# TG 18:1_17:1_22:5

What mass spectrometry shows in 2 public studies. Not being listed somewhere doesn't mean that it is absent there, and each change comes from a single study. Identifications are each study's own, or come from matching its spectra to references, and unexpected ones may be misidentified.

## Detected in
liver (Mus musculus) — 1 study
bone marrow-derived macrophages (Mus musculus) — 1 study

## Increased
LPS plus IFNγ vs untreated — bone marrow-derived macrophages from mice — 6x (n=4)